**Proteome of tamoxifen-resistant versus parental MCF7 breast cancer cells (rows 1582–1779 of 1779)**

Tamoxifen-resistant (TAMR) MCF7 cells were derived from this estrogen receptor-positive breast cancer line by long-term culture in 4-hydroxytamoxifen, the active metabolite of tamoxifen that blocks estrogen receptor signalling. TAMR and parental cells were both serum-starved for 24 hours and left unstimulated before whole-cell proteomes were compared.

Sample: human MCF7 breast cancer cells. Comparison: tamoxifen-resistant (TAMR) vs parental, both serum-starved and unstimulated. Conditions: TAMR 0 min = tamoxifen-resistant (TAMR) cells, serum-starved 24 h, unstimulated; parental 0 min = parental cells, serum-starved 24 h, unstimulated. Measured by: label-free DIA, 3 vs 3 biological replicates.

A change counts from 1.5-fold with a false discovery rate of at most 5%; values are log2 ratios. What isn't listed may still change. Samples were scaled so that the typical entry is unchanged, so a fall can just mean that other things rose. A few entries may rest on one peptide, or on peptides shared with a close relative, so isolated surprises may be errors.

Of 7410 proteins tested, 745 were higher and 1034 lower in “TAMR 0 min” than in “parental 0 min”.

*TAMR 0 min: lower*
gene	protein_name	log2_fold_change
SELENOF	Selenoprotein F	-0.7
PLXNB2	Plexin-B2	-0.7
USP28	Ubiquitin carboxyl-terminal hydrolase 28	-0.7
RABGAP1L	Rab GTPase-activating protein 1-like	-0.7
STMN1	Stathmin	-0.7
DCAF15	DDB1- and CUL4-associated factor 15	-0.7
DCAF8	DDB1- and CUL4-associated factor 8	-0.7
GEMIN7	Gem-associated protein 7	-0.7
BLVRA	Biliverdin reductase A	-0.7
GNAI2	Guanine nucleotide-binding protein G(i) subunit alpha-2	-0.7
KDM4A	Lysine-specific demethylase 4A	-0.7
PRKAR1A	cAMP-dependent protein kinase type I-alpha regulatory subunit	-0.7
MINPP1	Multiple inositol polyphosphate phosphatase 1	-0.7
RRM2	Ribonucleoside-diphosphate reductase subunit M2	-0.7
ZKSCAN1	Zinc finger protein with KRAB and SCAN domains 1	-0.7
ZC3HC1	Zinc finger C3HC-type protein 1	-0.7
POLR1B	DNA-directed RNA polymerase I subunit RPA2	-0.7
INTS8	Integrator complex subunit 8	-0.7
TNPO3	Transportin-3	-0.7
SPPL2B	Signal peptide peptidase-like 2B	-0.7
PARP2	Poly [ADP-ribose] polymerase 2	-0.7
TYK2	Non-receptor tyrosine-protein kinase TYK2	-0.7
WDR81	WD repeat-containing protein 81	-0.7
HPS6	BLOC-2 complex member HPS6	-0.7
CRKL	Crk-like protein	-0.7
CGGBP1	CGG triplet repeat-binding protein 1	-0.7
C1orf122	Uncharacterized protein C1orf122	-0.7
PDE6D	Retinal rod rhodopsin-sensitive cGMP 3',5'-cyclic phosphodiesterase subunit delta	-0.7
IFT74	Intraflagellar transport protein 74 homolog	-0.7
PRKD2	Serine/threonine-protein kinase D2	-0.7
CASK	Peripheral plasma membrane protein CASK	-0.7
NCDN	Neurochondrin	-0.7
SIDT2	SID1 transmembrane family member 2	-0.7
HELLS	Lymphoid-specific helicase	-0.7
POLR1F	DNA-directed RNA polymerase I subunit RPA43	-0.7
STK4	Serine/threonine-protein kinase 4	-0.7
RPAP1	RNA polymerase II-associated protein 1	-0.7
DUSP12	Dual specificity protein phosphatase 12	-0.7
NSMCE1	Non-structural maintenance of chromosomes element 1 homolog	-0.7
SHARPIN	Sharpin	-0.7
MGAT5	Alpha-1,6-mannosylglycoprotein 6-beta-N-acetylglucosaminyltransferase A	-0.7
JUND	Transcription factor JunD	-0.7
MIB1	E3 ubiquitin-protein ligase MIB1	-0.7
PROSER1	Proline and serine-rich protein 1	-0.7
ZBTB1	Zinc finger and BTB domain-containing protein 1	-0.7
SYNE2	Nesprin-2	-0.7
MOV10	Helicase MOV-10	-0.7
RBKS	Ribokinase	-0.7
GLMN	Glomulin	-0.7
NARF	Nuclear prelamin A recognition factor	-0.7
OGA	Protein O-GlcNAcase	-0.7
ARL15	ADP-ribosylation factor-like protein 15	-0.7
XRCC3	DNA repair protein XRCC3	-0.7
COBL	Protein cordon-bleu	-0.7
WDR54	WD repeat-containing protein 54	-0.7
ARHGEF10	Rho guanine nucleotide exchange factor 10	-0.7
FBXL18	F-box/LRR-repeat protein 18	-0.7
NDRG3	Protein NDRG3	-0.7
SMAD3	Mothers against decapentaplegic homolog 3	-0.7
TOLLIP	Toll-interacting protein	-0.7
PLCG1	1-phosphatidylinositol 4,5-bisphosphate phosphodiesterase gamma-1	-0.7
ISYNA1	Inositol-3-phosphate synthase 1	-0.7
MAP7D3	MAP7 domain-containing protein 3	-0.7
MYO5C	Unconventional myosin-Vc	-0.7
EPB41L1	Band 4.1-like protein 1	-0.7
TARS3	Threonine--tRNA ligase 2, cytoplasmic	-0.7
MEST	Mesoderm-specific transcript homolog protein	-0.7
RBIS	Ribosomal biogenesis factor	-0.7
ZBTB9	Zinc finger and BTB domain-containing protein 9	-0.7
MTA3	Metastasis-associated protein MTA3	-0.7
CIAO3	Cytosolic iron-sulfur assembly component 3	-0.7
RIPK1	Receptor-interacting serine/threonine-protein kinase 1	-0.7
TCF25	Ribosome quality control complex subunit TCF25	-0.7
FAAP100	Fanconi anemia core complex-associated protein 100	-0.7
PBXIP1	Pre-B-cell leukemia transcription factor-interacting protein 1	-0.7
EIF2AK2	Interferon-induced, double-stranded RNA-activated protein kinase	-0.7
SYAP1	Synapse-associated protein 1	-0.7
UBE2T	Ubiquitin-conjugating enzyme E2 T	-0.7
AKT2	RAC-beta serine/threonine-protein kinase	-0.7
ADCK5	Uncharacterized aarF domain-containing protein kinase 5	-0.7
ABCB6	ATP-binding cassette sub-family B member 6	-0.7
ELP4	Elongator complex protein 4	-0.7
PLBD1	Phospholipase B-like 1	-0.7
PLCB4	1-phosphatidylinositol 4,5-bisphosphate phosphodiesterase beta-4	-0.7
LPIN1	Phosphatidate phosphatase LPIN1	-0.7
EFR3A	Protein EFR3 homolog A	-0.7
TRAF3IP1	TRAF3-interacting protein 1	-0.7
INTS1	Integrator complex subunit 1	-0.7
HSDL1	Inactive hydroxysteroid dehydrogenase-like protein 1	-0.7
NPC1	NPC intracellular cholesterol transporter 1	-0.6
EPS15L1	Epidermal growth factor receptor substrate 15-like 1	-0.6
UBR3	E3 ubiquitin-protein ligase UBR3	-0.6
SNX4	Sorting nexin-4	-0.6
OGT	UDP-N-acetylglucosamine--peptide N-acetylglucosaminyltransferase 110 kDa subunit	-0.6
ELP6	Elongator complex protein 6	-0.6
CLN5	Bis(monoacylglycero)phosphate synthase CLN5	-0.6
SNAPIN	SNARE-associated protein Snapin	-0.6
IFT46	Intraflagellar transport protein 46 homolog	-0.6
PHF8	Histone lysine demethylase PHF8	-0.6
RAB8B	Ras-related protein Rab-8B	-0.6
PAN2	PAN2-PAN3 deadenylation complex catalytic subunit PAN2	-0.6
ALCAM	CD166 antigen	-0.6
H1-0	Histone H1.0	-0.6
IFT81	Intraflagellar transport protein 81 homolog	-0.6
KIF14	Kinesin-like protein KIF14	-0.6
OSTF1	Osteoclast-stimulating factor 1	-0.6
UCKL1	Uridine-cytidine kinase-like 1	-0.6
IVNS1ABP	Influenza virus NS1A-binding protein	-0.6
TGOLN2	Trans-Golgi network integral membrane protein 2	-0.6
TAB3	TGF-beta-activated kinase 1 and MAP3K7-binding protein 3	-0.6
RECQL5	ATP-dependent DNA helicase Q5	-0.6
VPS41	Vacuolar protein sorting-associated protein 41 homolog	-0.6
ATXN7L3B	Ataxin-7-like protein 3B	-0.6
NUDCD3	NudC domain-containing protein 3	-0.6
PDLIM1	PDZ and LIM domain protein 1	-0.6
ATP6V1H	V-type proton ATPase subunit H	-0.6
MBOAT7	Membrane-bound acylglycerophosphatidylinositol O-acyltransferase MBOAT7	-0.6
USP32	Ubiquitin carboxyl-terminal hydrolase 32	-0.6
TTI1	TELO2-interacting protein 1 homolog	-0.6
NEDD4	E3 ubiquitin-protein ligase NEDD4	-0.6
ZBTB40	Zinc finger and BTB domain-containing protein 40	-0.6
PDRG1	p53 and DNA damage-regulated protein 1	-0.6
KIFBP	KIF-binding protein	-0.6
CTR9	RNA polymerase-associated protein CTR9 homolog	-0.6
PRKD1	Serine/threonine-protein kinase D1	-0.6
PPIL2	RING-type E3 ubiquitin-protein ligase PPIL2	-0.6
CASP6	Caspase-6	-0.6
DNAJB6	DnaJ homolog subfamily B member 6	-0.6
ARMT1	Damage-control phosphatase ARMT1	-0.6
METTL3	N(6)-adenosine-methyltransferase catalytic subunit METTL3	-0.6
MARF1	Meiosis regulator and mRNA stability factor 1	-0.6
TAOK2	Serine/threonine-protein kinase TAO2	-0.6
SPAG5	Sperm-associated antigen 5	-0.6
MLH1	DNA mismatch repair protein Mlh1	-0.6
PPP2R5C	Serine/threonine-protein phosphatase 2A 56 kDa regulatory subunit gamma isoform	-0.6
UBE2R2	Ubiquitin-conjugating enzyme E2 R2	-0.6
ITGA3	Integrin alpha-3	-0.6
RAB13	Ras-related protein Rab-13	-0.6
LGMN	Legumain	-0.6
MYORG	Myogenesis-regulating glycosidase	-0.6
ARAP1	Arf-GAP with Rho-GAP domain, ANK repeat and PH domain-containing protein 1	-0.6
ASPH	Aspartyl/asparaginyl beta-hydroxylase	-0.6
DOCK6	Dedicator of cytokinesis protein 6	-0.6
ADAT1	tRNA-specific adenosine deaminase 1	-0.6
METTL13	eEF1A lysine and N-terminal methyltransferase	-0.6
IFT52	Intraflagellar transport protein 52 homolog	-0.6
LAMTOR4	Ragulator complex protein LAMTOR4	-0.6
NOSIP	Nitric oxide synthase-interacting protein	-0.6
ZNRF2	E3 ubiquitin-protein ligase ZNRF2	-0.6
KIF15	Kinesin-like protein KIF15	-0.6
MAF1	Repressor of RNA polymerase III transcription MAF1 homolog	-0.6
FADD	FAS-associated death domain protein	-0.6
NF2	Merlin	-0.6
CSNK1G1	Casein kinase I isoform gamma-1	-0.6
POLR2B	DNA-directed RNA polymerase II subunit RPB2	-0.6
COMMD2	COMM domain-containing protein 2	-0.6
MSTO1	Protein misato homolog 1	-0.6
DCAF11	DDB1- and CUL4-associated factor 11	-0.6
ELOVL5	Very long chain fatty acid elongase 5	-0.6
ENY2	Transcription and mRNA export factor ENY2	-0.6
NXT1	NTF2-related export protein 1	-0.6
ITGB1	Integrin beta-1	-0.6
UBE4B	Ubiquitin conjugation factor E4 B	-0.6
PEX3	Peroxisomal biogenesis factor 3	-0.6
GTF3C2	General transcription factor 3C polypeptide 2	-0.6
PAFAH2	Platelet-activating factor acetylhydrolase 2, cytoplasmic	-0.6
ATP9A	Probable phospholipid-transporting ATPase IIA	-0.6
ARHGEF11	Rho guanine nucleotide exchange factor 11	-0.6
SMG8	Nonsense-mediated mRNA decay factor SMG8	-0.6
UFSP2	Ufm1-specific protease 2	-0.6
MMS19	MMS19 nucleotide excision repair protein homolog	-0.6
ATP2B4	Plasma membrane calcium-transporting ATPase 4	-0.6
LZTFL1	Leucine zipper transcription factor-like protein 1	-0.6
AKAP13	A-kinase anchor protein 13	-0.6
ANKRD50	Ankyrin repeat domain-containing protein 50	-0.6
PSMG1	Proteasome assembly chaperone 1	-0.6
SLC39A6	Zinc transporter ZIP6	-0.6
LEO1	RNA polymerase-associated protein LEO1	-0.6
DHRS4	Dehydrogenase/reductase SDR family member 4	-0.6
CPTP	Ceramide-1-phosphate transfer protein	-0.6
WBP2	WW domain-binding protein 2	-0.6
HAUS4	HAUS augmin-like complex subunit 4	-0.6
ANKZF1	tRNA endonuclease ANKZF1	-0.6
ECHDC1	Ethylmalonyl-CoA decarboxylase	-0.6
ZFC3H1	Zinc finger C3H1 domain-containing protein	-0.6
IMPA1	Inositol monophosphatase 1	-0.6
NHSL1	NHS-like protein 1	-0.6
CNOT6	CCR4-NOT transcription complex subunit 6	-0.6
RAD17	Cell cycle checkpoint protein RAD17	-0.6
CHD8	Chromodomain-helicase-DNA-binding protein 8	-0.6
POLE	DNA polymerase epsilon catalytic subunit A	-0.6
PKP3	Plakophilin-3	-0.6
DDHD1	Phospholipase DDHD1	-0.6
ALDH16A1	Aldehyde dehydrogenase family 16 member A1	-0.6
ACAD10	Acyl-CoA dehydrogenase family member 10	-0.6
ZFYVE21	Zinc finger FYVE domain-containing protein 21	-0.6
ACO1	Cytoplasmic aconitate hydratase	-0.6
COMMD3	COMM domain-containing protein 3	-0.6